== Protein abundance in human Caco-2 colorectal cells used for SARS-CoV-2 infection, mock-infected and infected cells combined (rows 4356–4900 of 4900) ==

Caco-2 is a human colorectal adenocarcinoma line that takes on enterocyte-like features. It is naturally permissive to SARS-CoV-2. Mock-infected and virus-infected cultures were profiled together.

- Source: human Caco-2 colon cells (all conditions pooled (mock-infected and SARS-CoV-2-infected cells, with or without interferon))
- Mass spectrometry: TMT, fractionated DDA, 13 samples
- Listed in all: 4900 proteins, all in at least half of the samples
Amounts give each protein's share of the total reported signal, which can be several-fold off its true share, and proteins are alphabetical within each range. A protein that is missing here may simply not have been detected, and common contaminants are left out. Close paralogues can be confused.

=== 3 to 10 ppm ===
Gene	Description
AACS	Acetoacetyl-CoA synthetase
ABCB10	ATP-binding cassette sub-family B member 10, mitochondrial
ACSF3	Malonate--CoA ligase ACSF3, mitochondrial
ACTR1B	Beta-centractin
ACTR8	Actin-related protein 8
ADCY6/ADCY5	Adenylate cyclase type 6
ADPGK	ADP-dependent glucokinase
AFAP1	Actin filament-associated protein 1
AGPAT1	1-acyl-sn-glycerol-3-phosphate acyltransferase alpha
AIF1L	Allograft inflammatory factor 1-like
AKAP10	A-kinase anchor protein 10, mitochondrial
AKAP11	A-kinase anchor protein 11
AMOTL1	Angiomotin-like protein 1
ANAPC1	Anaphase-promoting complex subunit 1
ANAPC5	Anaphase-promoting complex subunit 5
ANAPC7	Anaphase-promoting complex subunit 7
ANXA8L1/ANXA8	Annexin A8-like protein 1
AP1G2	AP-1 complex subunit gamma-like 2
AP3M1	AP-3 complex subunit mu-1
APTX	Aprataxin
ARHGEF17	Rho guanine nucleotide exchange factor 17
ARL1	ADP-ribosylation factor-like protein 1
ARL14EP	ARL14 effector protein
ARL15	ADP-ribosylation factor-like protein 15
ARMC10	Armadillo repeat-containing protein 10
ARMC8	Armadillo repeat-containing protein 8
ATAD2	ATPase family AAA domain-containing protein 2
ATF7	Cyclic AMP-dependent transcription factor ATF-7
ATG13	Autophagy-related protein 13
ATM	Serine-protein kinase ATM
ATP13A3	Polyamine-transporting ATPase 13A3
ATP5IF1	ATPase inhibitor, mitochondrial
ATP6AP1	V-type proton ATPase subunit S1
ATP6AP2	Renin receptor
AUH	Methylglutaconyl-CoA hydratase, mitochondrial
AXIN1	Axin-1
B4GALT1	Beta-1,4-galactosyltransferase 1
B4GALT4	Beta-1,4-galactosyltransferase 4
BABAM1	BRISC and BRCA1-A complex member 1
BAG1	BAG family molecular chaperone regulator 1
BAIAP2L2	BAR/IMD domain-containing adapter protein 2-like 2
BCL10	B-cell lymphoma/leukemia 10
BICD2	Protein bicaudal D homolog 2
BLOC1S4	Biogenesis of lysosome-related organelles complex 1 subunit 4
BNIP1	Vesicle transport protein SEC20
BOD1	Biorientation of chromosomes in cell division protein 1
BRAF	Serine/threonine-protein kinase B-raf
BRD7	Bromodomain-containing protein 7
BRF1	Transcription factor IIIB 90 kDa subunit
C16orf87	UPF0547 protein C16orf87
C3orf38	Uncharacterized protein C3orf38
C8orf33	UPF0488 protein C8orf33
CABIN1	Calcineurin-binding protein cabin-1
CAMLG	Guided entry of tail-anchored proteins factor CAMLG
CAP2	Adenylyl cyclase-associated protein 2
CAPN5	Calpain-5
CASP4	Caspase-4
CBLC	E3 ubiquitin-protein ligase CBL-C
CBLL1	E3 ubiquitin-protein ligase Hakai
CCDC127	Coiled-coil domain-containing protein 127
CCDC171	Coiled-coil domain-containing protein 171
CCDC59	Thyroid transcription factor 1-associated protein 26
CCDC85C	Coiled-coil domain-containing protein 85C
CCL20	C-C motif chemokine 20
CDC20	Cell division cycle protein 20 homolog
CDC34/UBE2R2	Ubiquitin-conjugating enzyme E2 R1
CDK13	Cyclin-dependent kinase 13
CDK4	Cyclin-dependent kinase 4
CDK9	Cyclin-dependent kinase 9
CDT1	DNA replication factor Cdt1
CENPE	Centromere-associated protein E
CENPH	Centromere protein H
CEP250	Centrosome-associated protein CEP250
CFTR	Cystic fibrosis transmembrane conductance regulator
CHM	Rab proteins geranylgeranyltransferase component A 1
CHTF18	Chromosome transmission fidelity protein 18 homolog
CHTF8	Chromosome transmission fidelity protein 8 homolog
CLASRP	CLK4-associating serine/arginine rich protein
CLCN2	Chloride channel protein 2
CLCN7	H(+)/Cl(-) exchange transporter 7
CLP1	Polyribonucleotide 5'-hydroxyl-kinase Clp1
CLPTM1L	Lipid scramblase CLPTM1L
CNNM3	Metal transporter CNNM3
CNNM4	Metal transporter CNNM4
COMTD1	Catechol O-methyltransferase domain-containing protein 1
COQ8B	Atypical kinase COQ8B, mitochondrial
CRACD	Capping protein-inhibiting regulator of actin dynamics
CRB3	Protein crumbs homolog 3
CRLF3	Cytokine receptor-like factor 3
CRYBG1	Beta/gamma crystallin domain-containing protein 1
CSNK1D/CSNK1E	Casein kinase I isoform delta
CTDSPL2	CTD small phosphatase-like protein 2
CTU1	Cytoplasmic tRNA 2-thiolation protein 1
CXADR	Coxsackievirus and adenovirus receptor
DBNDD1	Dysbindin domain-containing protein 1
DCAF6	DDB1- and CUL4-associated factor 6
DCDC2	Doublecortin domain-containing protein 2
DCTN6	Dynactin subunit 6
DDA1	DET1- and DDB1-associated protein 1
DDX11L8/DDX11/DDX12P	Putative ATP-dependent DNA helicase DDX11-like protein 8
DHRSX	Polyprenol dehydrogenase
DNAJB2	DnaJ homolog subfamily B member 2
DPH2	2-(3-amino-3-carboxypropyl)histidine synthase subunit 2
DSC2/DSC3	Desmocollin-2
DTWD2	tRNA-uridine aminocarboxypropyltransferase 2
E4F1	Transcription factor E4F1
EEF2K	Eukaryotic elongation factor 2 kinase
EEFSEC	Selenocysteine-specific elongation factor
EFNB2	Ephrin-B2
EHBP1L1	EH domain-binding protein 1-like protein 1
EHD2	EH domain-containing protein 2
EIF4EBP1	Eukaryotic translation initiation factor 4E-binding protein 1
ELL2	RNA polymerase II elongation factor ELL2
EMC3	ER membrane protein complex subunit 3
EMSY	BRCA2-interacting transcriptional repressor EMSY
ENDOG	Endonuclease G, mitochondrial
EP400	E1A-binding protein p400
EPHB2	Ephrin type-B receptor 2
ERBIN	Erbin
ERCC3	General transcription and DNA repair factor IIH helicase/translocase subunit XPB
ERICH1	Glutamate-rich protein 1
ERMP1	Endoplasmic reticulum metallopeptidase 1
ETV6	Transcription factor ETV6
EVL	Ena/VASP-like protein
FAM118A	Protein FAM118A
FAM241B	Protein FAM241B
FARS2	Phenylalanine--tRNA ligase, mitochondrial
FASTKD2	FAST kinase domain-containing protein 2, mitochondrial
FBP1	Fructose-1,6-bisphosphatase 1
FBXO30	F-box only protein 30
FDX2	Ferredoxin-2, mitochondrial
FIBP	Acidic fibroblast growth factor intracellular-binding protein
FNTA	Protein farnesyltransferase/geranylgeranyltransferase type-1 subunit alpha
FREM2	FRAS1-related extracellular matrix protein 2
FRMD8	FERM domain-containing protein 8
FTL	Ferritin light chain
GALNT5	Polypeptide N-acetylgalactosaminyltransferase 5
GATAD2B	Transcriptional repressor p66-beta
GEMIN7	Gem-associated protein 7
GET4	Golgi to ER traffic protein 4 homolog
GGA2	ADP-ribosylation factor-binding protein GGA2
GLT8D1	Glycosyltransferase 8 domain-containing protein 1
GLTPD2	Glycolipid transfer protein domain-containing protein 2
GOLGA1	Golgin subfamily A member 1
GPC1	Glypican-1
GPSM1	G-protein-signaling modulator 1
GSTCD	Glutathione S-transferase C-terminal domain-containing protein
GSTM3	Glutathione S-transferase Mu 3
GTF2A1	Transcription initiation factor IIA subunit 1
GTPBP3	5-taurinomethyluridine-[tRNA] synthase subunit GTPB3, mitochondrial
GTSE1	G2 and S phase-expressed protein 1
GUK1	Guanylate kinase
H2AC21	Histone H2A type 2-B
HABP4	Intracellular hyaluronan-binding protein 4
HAX1	HCLS1-associated protein X-1
HDAC4	Histone deacetylase 4
HEATR3	HEAT repeat-containing protein 3
HEATR5B	HEAT repeat-containing protein 5B
HELZ2	3'-5' exoribonuclease HELZ2
HEPH	Hephaestin
HERC2	E3 ubiquitin-protein ligase HERC2
HIC2	Hypermethylated in cancer 2 protein
HIKESHI	Protein Hikeshi
HIRIP3	HIRA-interacting protein 3
HPCAL1	Hippocalcin-like protein 1
HPF1	Histone PARylation factor 1
HSD3B1/HSD3B2	3 beta-hydroxysteroid dehydrogenase/Delta 5-->4-isomerase type 1
HTT	Huntingtin
IGFBP4	Insulin-like growth factor-binding protein 4
IKBKG	NF-kappa-B essential modulator
INO80	Chromatin-remodeling ATPase INO80
INPP5F	Phosphatidylinositide phosphatase SAC2
INTS4	Integrator complex subunit 4
IPMK	Inositol polyphosphate multikinase
IRF2	Interferon regulatory factor 2
IRS1	Insulin receptor substrate 1
ITGA3	Integrin alpha-3
ITGB5	Integrin beta-5
JAG1	Protein jagged-1
KCMF1	E3 ubiquitin-protein ligase KCMF1
KDM5B	Lysine-specific demethylase 5B
KDM6A	Lysine-specific demethylase 6A
KIAA1671	Uncharacterized protein KIAA1671
KIF1B	Kinesin-like protein KIF1B
KIRREL1	Kin of IRRE-like protein 1
KNSTRN	Small kinetochore-associated protein
KSR1	Kinase suppressor of Ras 1
LAGE3	EKC/KEOPS complex subunit LAGE3
LENG1	Leukocyte receptor cluster member 1
LGALS8	Galectin-8
LIN28A	Protein lin-28 homolog A
LPCAT2	Lysophosphatidylcholine acyltransferase 2
LPGAT1	Acyl-CoA:lysophosphatidylglycerol acyltransferase 1
LRCH4	Leucine-rich repeat and calponin homology domain-containing protein 4
LRIF1	Ligand-dependent nuclear receptor-interacting factor 1
M0QYT0	RRM domain-containing protein
MAP3K2/MAP3K3	Mitogen-activated protein kinase kinase kinase 2
MAP4K3	Mitogen-activated protein kinase kinase kinase kinase 3
MAP4K5	Mitogen-activated protein kinase kinase kinase kinase 5
MAPK8	Mitogen-activated protein kinase 8
MAZ	Myc-associated zinc finger protein
MBIP	MAP3K12-binding inhibitory protein 1
MED16	Mediator of RNA polymerase II transcription subunit 16
MED22	Mediator of RNA polymerase II transcription subunit 22
MED6	Mediator of RNA polymerase II transcription subunit 6
MGAT2	Alpha-1,6-mannosyl-glycoprotein 2-beta-N-acetylglucosaminyltransferase
MIB1	E3 ubiquitin-protein ligase MIB1
MIEF1	Mitochondrial ribosome and complex I assembly factor AltMIEF1
MIEN1	Migration and invasion enhancer 1
MIER1	Mesoderm induction early response protein 1
MKLN1	Muskelin
MLH1	DNA mismatch repair protein Mlh1
MMUT	Methylmalonyl-CoA mutase, mitochondrial
MRPL32	Large ribosomal subunit protein bL32m
MRPL33	Large ribosomal subunit protein bL33m
MRPS24	Small ribosomal subunit protein uS3m
MRPS33	Small ribosomal subunit protein mS33
MSANTD7	Myb/SANT-like DNA-binding domain-containing protein 7
MSL3	MSL complex subunit 3
MSTO1	Protein misato homolog 1
MTCL1/MTCL2	Microtubule cross-linking factor 1
MTIF3	Translation initiation factor IF-3, mitochondrial
MVB12B	Multivesicular body subunit 12B
MYCBP2	E3 ubiquitin-protein ligase MYCBP2
MYO15B	Unconventional myosin-XVB
MYO9B	Unconventional myosin-IXb
MYRF	Myelin regulatory factor
MZT2B/MZT2A	Mitotic-spindle organizing protein 2B
N4BP2	NEDD4-binding protein 2
NAA38	N-alpha-acetyltransferase 38, NatC auxiliary subunit
NAB1	NGFI-A-binding protein 1
NCBP3	Nuclear cap-binding protein subunit 3
NEDD4	E3 ubiquitin-protein ligase NEDD4
NF1	Neurofibromin
NFAT5	Nuclear factor of activated T-cells 5
NFATC2IP	NFATC2-interacting protein
NHSL1	NHS-like protein 1
NOL8	Nucleolar protein 8
NOS2	Nitric oxide synthase, inducible
NOSTRIN	Nostrin
NOTCH2/NOTCH3	Neurogenic locus notch homolog protein 2
NRF1	Nuclear respiratory factor 1
NTHL1	Endonuclease III-like protein 1
NUDCD1	NudC domain-containing protein 1
OCC1	Overexpressed in colon carcinoma 1 protein
OXCT1	Succinyl-CoA:3-ketoacid coenzyme A transferase 1, mitochondrial
P3H2	Prolyl 3-hydroxylase 2
PAG1	Phosphoprotein associated with glycosphingolipid-enriched microdomains 1
PANK2/PANK3/PANK1	Pantothenate kinase 2, mitochondrial
PAPOLG	Poly(A) polymerase gamma
PARP14	Protein mono-ADP-ribosyltransferase PARP14
PATJ	InaD-like protein
PATZ1	POZ-, AT hook-, and zinc finger-containing protein 1
PCNT	Pericentrin
PDCD2	Programmed cell death protein 2
PEX1	Peroxisomal ATPase PEX1
PEX11B	Peroxisomal membrane protein 11B
PEX3	Peroxisomal biogenesis factor 3
PHACTR2	Phosphatase and actin regulator 2
PHF10	PHD finger protein 10
PHIP	PH-interacting protein
PHKA2	Phosphorylase b kinase regulatory subunit alpha, liver isoform
PIBF1	Progesterone-induced-blocking factor 1
PINX1	PIN2/TERF1-interacting telomerase inhibitor 1
PIP4K2A/PIP4K2B	Phosphatidylinositol 5-phosphate 4-kinase type-2 alpha
PIPSL	Putative PIP5K1A and PSMD4-like protein
PLA2G2A	Phospholipase A2, membrane associated
PLXNA1	Plexin-A1
PNISR	Arginine/serine-rich protein PNISR
PODXL	Podocalyxin
POLR3C	DNA-directed RNA polymerase III subunit RPC3
PPP1R12C	Protein phosphatase 1 regulatory subunit 12C
PPP1R3D	Protein phosphatase 1 regulatory subunit 3D
PPP1R9A	Neurabin-1
PPP6R1	Serine/threonine-protein phosphatase 6 regulatory subunit 1
PRAG1	Inactive tyrosine-protein kinase PRAG1
PRKAG1	5'-AMP-activated protein kinase subunit gamma-1
PRKAR1B	cAMP-dependent protein kinase type I-beta regulatory subunit
PRR15L	Proline-rich protein 15-like protein
PSMG4	Proteasome assembly chaperone 4
PTDSS1	Phosphatidylserine synthase 1
PUS3	tRNA pseudouridine(38/39) synthase
PUSL1	tRNA pseudouridine synthase-like 1
PVR	Poliovirus receptor
R3HCC1L	Coiled-coil domain-containing protein R3HCC1L
RAB11FIP5	Rab11 family-interacting protein 5
RABEP2	Rab GTPase-binding effector protein 2
RAD18	E3 ubiquitin-protein ligase RAD18
RAD54L2	Helicase ARIP4
RAI1	Retinoic acid-induced protein 1
RAP1GDS1	Rap1 GTPase-GDP dissociation stimulator 1
RASAL2	Ras GTPase-activating protein nGAP
RBMX2	RNA-binding motif protein, X-linked 2
RC3H1	Roquin-1
RDH14	Retinol dehydrogenase 14
REEP4	Receptor expression-enhancing protein 4
REEP6	Receptor expression-enhancing protein 6
REL	Proto-oncogene c-Rel
RELB	Transcription factor RelB
RELCH	RAB11-binding protein RELCH
RFX5	DNA-binding protein RFX5
RHOT1	Mitochondrial Rho GTPase 1
RIGI	Antiviral innate immune response receptor RIG-I
RIMOC1	RAB7A-interacting MON1-CCZ1 complex subunit 1
RIN1	Ras and Rab interactor 1
RMND5A	E3 ubiquitin-protein transferase RMND5A
RNF123	E3 ubiquitin-protein ligase RNF123
RNF181	E3 ubiquitin-protein ligase RNF181
RNF213	E3 ubiquitin-protein ligase RNF213
RNF7	RING-box protein 2
RNGTT	mRNA-capping enzyme
RPL26L1	Ribosomal protein uL24-like
RPRD1A	Regulation of nuclear pre-mRNA domain-containing protein 1A
RPS6KB1	Ribosomal protein S6 kinase beta-1
RPTOR	Regulatory-associated protein of mTOR
RTN3	Reticulon-3
RUSC1	AP-4 complex accessory subunit RUSC1
RWDD4	RWD domain-containing protein 4
SAMD1	Sterile alpha motif domain-containing protein 1
SARM1	NAD(+) hydrolase SARM1
SENP6	Sentrin-specific protease 6
SETD2	Histone-lysine N-methyltransferase SETD2
SFXN2	Sideroflexin-2
SH2B1	SH2B adapter protein 1
SHC1/SHC2	SHC-transforming protein 1
SHOC2	Leucine-rich repeat protein SHOC-2
SHPK	Sedoheptulokinase
SHROOM2	Protein Shroom2
SHROOM3	Protein Shroom3
SIN3B	Paired amphipathic helix protein Sin3b
SIRT2	NAD-dependent protein deacetylase sirtuin-2
SIRT5	NAD-dependent protein deacylase sirtuin-5, mitochondrial
SLC12A4	Solute carrier family 12 member 4
SLC12A7	Solute carrier family 12 member 7
SLC16A1	Monocarboxylate transporter 1
SLC25A20	Mitochondrial carnitine/acylcarnitine carrier protein
SLC27A3	Long-chain fatty acid transport protein 3
SLC38A10	Solute carrier family 38 member 10
SMAD5/SMAD1	Mothers against decapentaplegic homolog 5
SMG6	Telomerase-binding protein EST1A
SMYD3	Histone-lysine N-methyltransferase SMYD3
SNX18	Sorting nexin-18
SNX24/SNX22	Sorting nexin-24
SOWAHC	Ankyrin repeat domain-containing protein SOWAHC
SP1	Transcription factor Sp1
SPATA33	Spermatogenesis-associated protein 33
SPHK2	Sphingosine kinase 2
SPRYD7	SPRY domain-containing protein 7
SPTY2D1	Protein SPT2 homolog
SRGAP1	SLIT-ROBO Rho GTPase-activating protein 1
SRSF4	Serine/arginine-rich splicing factor 4
SRSF8	Serine/arginine-rich splicing factor 8
SS18L1	Calcium-responsive transactivator
STK17B	Serine/threonine-protein kinase 17B
STK25	Serine/threonine-protein kinase 25
STRN3	Striatin-3
STX6	Syntaxin-6
SUMF1	Formylglycine-generating enzyme
TBC1D22A	TBC1 domain family member 22A
TCF20	Transcription factor 20
THAP11	THAP domain-containing protein 11
TIMM29	Mitochondrial import inner membrane translocase subunit Tim29
TMED1	Transmembrane emp24 domain-containing protein 1
TMEM201	Transmembrane protein 201
TMEM256	Transmembrane protein 256
TMEM63A	Mechanosensitive cation channel TMEM63A
TMEM97	Sigma intracellular receptor 2
TNS1	Tensin-1
TOLLIP	Toll-interacting protein
TOM1L1	TOM1-like protein 1
TOP3A	DNA topoisomerase 3-alpha
TOPBP1	DNA topoisomerase 2-binding protein 1
TOR1A	Torsin-1A
TP53BP2	Apoptosis-stimulating of p53 protein 2
TRAF6	TNF receptor-associated factor 6
TRIM14	Tripartite motif-containing protein 14
TRIM3	Tripartite motif-containing protein 3
TRIP12	E3 ubiquitin-protein ligase TRIP12
TRIT1	tRNA dimethylallyltransferase
TSC1	Hamartin
TSC2	Tuberin
TTC38	Tetratricopeptide repeat protein 38
TTI2	TELO2-interacting protein 2
TUT1	Speckle targeted PIP5K1A-regulated poly(A) polymerase
TXNDC15	Thioredoxin domain-containing protein 15
UBN1	Ubinuclein-1
UBN2	Ubinuclein-2
UBOX5	RING finger protein 37
UFSP2	Ufm1-specific protease 2
UNC119B	Protein unc-119 homolog B
UPP1	Uridine phosphorylase 1
UQCC6	Ubiquinol-cytochrome c reductase complex assembly factor 6
USP16	Ubiquitin carboxyl-terminal hydrolase 16
USP24	Ubiquitin carboxyl-terminal hydrolase 24
USP6NL	USP6 N-terminal-like protein
UTP20	Small subunit processome component 20 homolog
UTP25	U3 small nucleolar RNA-associated protein 25 homolog
VARS2	Valine--tRNA ligase, mitochondrial
VCPIP1	Deubiquitinating protein VCPIP1
VEZF1	Vascular endothelial zinc finger 1
VGLL4	Transcription cofactor vestigial-like protein 4
VHL	von Hippel-Lindau disease tumor suppressor
VIRMA	Protein virilizer homolog
WDR11	WD repeat-containing protein 11
WDR48	WD repeat-containing protein 48
WDR6	tRNA (34-2'-O)-methyltransferase regulator WDR6
WDR73	Integrator complex assembly factor WDR73
WDR89	WD repeat-containing protein 89
XRN1	5'-3' exoribonuclease 1
YAF2	YY1-associated factor 2
YOD1	Ubiquitin thioesterase OTU1
YTHDF2	YTH domain-containing family protein 2
ZBTB17	Zinc finger and BTB domain-containing protein 17
ZBTB21	Zinc finger and BTB domain-containing protein 21
ZBTB7A	Zinc finger and BTB domain-containing protein 7A
ZC2HC1A	Zinc finger C2HC domain-containing protein 1A
ZDHHC5	Palmitoyltransferase ZDHHC5
ZFHX3	Zinc finger homeobox protein 3
ZFP1	Zinc finger protein 1 homolog
ZFP36L2	mRNA decay activator protein ZFP36L2
ZFP64	Zinc finger protein 64
ZFX/ZFY	Zinc finger X-chromosomal protein
ZFYVE19	Abscission/NoCut checkpoint regulator
ZNF142	Zinc finger protein 142
ZNF148	Zinc finger protein 148
ZNF177	Zinc finger protein 177
ZNF280C	Zinc finger protein 280C
ZNF318	Zinc finger protein 318
ZNF331	Zinc finger protein 331
ZNF428	Zinc finger protein 428
ZNF48	Zinc finger protein 48
ZNF609	Zinc finger protein 609
ZNF652	Zinc finger protein 652
ZNF668	Zinc finger protein 668
ZNF800	Zinc finger protein 800
ZNF823	Zinc finger protein 823
ZNHIT3	Zinc finger HIT domain-containing protein 3

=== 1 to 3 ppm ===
Symbol	Protein name
ACD	Adrenocortical dysplasia protein homolog
ALKBH7	Alpha-ketoglutarate-dependent dioxygenase alkB homolog 7, mitochondrial
AMFR	E3 ubiquitin-protein ligase AMFR
ANKRD52	Serine/threonine-protein phosphatase 6 regulatory ankyrin repeat subunit C
ARHGAP11A/ARHGAP11B	Rho GTPase-activating protein 11A
ATG9A	Autophagy-related protein 9A
BACH1	Transcription regulator protein BACH1
BRD9	Bromodomain-containing protein 9
C1orf52	UPF0690 protein C1orf52
CBX4	E3 SUMO-protein ligase CBX4
CCNT1	Cyclin-T1
CDC37L1	Hsp90 co-chaperone Cdc37-like 1
CIC	Protein capicua homolog
CLK3	Dual specificity protein kinase CLK3
COG5	Conserved oligomeric Golgi complex subunit 5
CTU2	Cytoplasmic tRNA 2-thiolation protein 2
DAP	Death-associated protein 1
DCP2	m7GpppN-mRNA hydrolase
DENND10P1/DENND10	Putative DENN domain-containing protein 10 B
DGCR6L/DGCR6	Protein DGCR6L
ERF	ETS domain-containing transcription factor ERF
ERVMER34-1	Endogenous retroviral envelope protein HEMO
ESCO1	N-acetyltransferase ESCO1
EXOC6	Exocyst complex component 6
GGCX	Vitamin K-dependent gamma-carboxylase
GSTA2	Glutathione S-transferase A2
GTF2H2C/GTF2H2	General transcription factor IIH subunit 2-like protein
HAUS5	HAUS augmin-like complex subunit 5
HERPUD1	Homocysteine-responsive endoplasmic reticulum-resident ubiquitin-like domain member 1 protein
INTS1	Integrator complex subunit 1
IRAK2	Interleukin-1 receptor-associated kinase-like 2
JADE3	Protein Jade-3
KANSL2	KAT8 regulatory NSL complex subunit 2
KAT5	Histone acetyltransferase KAT5
KDM2B	Lysine-specific demethylase 2B
KDM5A	Lysine-specific demethylase 5A
KIF20B	Kinesin-like protein KIF20B
LMF2	Lipase maturation factor 2
LPIN3	Phosphatidate phosphatase LPIN3
LRMDA	Leucine-rich melanocyte differentiation-associated protein
LRRC42	Leucine-rich repeat-containing protein 42
LTBR	Tumor necrosis factor receptor superfamily member 3
MAP1B	Microtubule-associated protein 1B
MED7	Mediator of RNA polymerase II transcription subunit 7
MXRA7	Matrix-remodeling-associated protein 7
NCAPH2	Condensin-2 complex subunit H2
NGLY1	Peptide-N(4)-(N-acetyl-beta-glucosaminyl)asparagine amidase
NSD3	Histone-lysine N-methyltransferase NSD3
NSL1	Kinetochore-associated protein NSL1 homolog
OSBPL1A	Oxysterol-binding protein-related protein 1
PDSS2	All trans-polyprenyl-diphosphate synthase PDSS2
PHRF1	PHD and RING finger domain-containing protein 1
PMS2	Mismatch repair endonuclease PMS2
PSME4	Proteasome activator complex subunit 4
PTPN18	Tyrosine-protein phosphatase non-receptor type 18
QSER1	Glutamine and serine-rich protein 1
RALGPS2	Ras-specific guanine nucleotide-releasing factor RalGPS2
RBIS	Ribosomal biogenesis factor
RP9	Retinitis pigmentosa 9 protein
SH2D3A	SH2 domain-containing protein 3A
SIPA1L1	Signal-induced proliferation-associated 1-like protein 1
SLC39A7	Zinc transporter SLC39A7
SLC44A1	Choline transporter-like protein 1
SMYD4	Protein-lysine N-methyltransferase SMYD4
SNAPC4	snRNA-activating protein complex subunit 4
SYVN1	E3 ubiquitin-protein ligase synoviolin
TAF1C	TATA box-binding protein-associated factor RNA polymerase I subunit C
TAF8	Transcription initiation factor TFIID subunit 8
TASP1	Threonine aspartase 1
TEX30	Testis-expressed protein 30
TRABD	TraB domain-containing protein
TSKU	Tsukushi
TSSC4	U5 small nuclear ribonucleoprotein TSSC4
TTC5	Tetratricopeptide repeat protein 5
UBA52/UBC/UBB	Ubiquitin-ribosomal protein eL40 fusion protein
UPF3A	Regulator of nonsense transcripts 3A
USP11	Ubiquitin carboxyl-terminal hydrolase 11
WDR45B	WD repeat domain phosphoinositide-interacting protein 3
ZC3H3	Zinc finger CCCH domain-containing protein 3
ZNF320/ZNF845	Zinc finger protein 320
ZNF444	Zinc finger protein 444
ZNF462	Zinc finger protein 462
ZNF516	Zinc finger protein 516
ZNF551/ZNF547/ZNF134/…	Zinc finger protein 551
ZNF597	Zinc finger protein 597
ZNF746	Zinc finger protein 746
ZNF813	Zinc finger protein 813

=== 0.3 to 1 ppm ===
Gene	Description
ARHGAP19	Rho GTPase-activating protein 19
CIZ1	Cip1-interacting zinc finger protein
DOCK6	Dedicator of cytokinesis protein 6
ELF2	ETS-related transcription factor Elf-2
FBXO11	F-box only protein 11
FLYWCH2	FLYWCH family member 2
LRRC41	Leucine-rich repeat-containing protein 41
MTR	Methionine synthase
N4BP1	NEDD4-binding protein 1
RYBP	RING1 and YY1-binding protein
SI	Sucrase-isomaltase, intestinal
STIM2	Stromal interaction molecule 2
TELO2	Telomere length regulation protein TEL2 homolog
TNFAIP1/KCTD10	BTB/POZ domain-containing adapter for CUL3-mediated RhoA degradation protein 2
TNIP2	TNFAIP3-interacting protein 2
TRIM27	Zinc finger protein RFP
TUBGCP6	Gamma-tubulin complex component 6
XRCC3	DNA repair protein XRCC3

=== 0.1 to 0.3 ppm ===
Symbol	Protein name
NAA30	N-alpha-acetyltransferase 30
PTP4A1	Protein tyrosine phosphatase type IVA 1
TADA2B	Transcriptional adapter 2-beta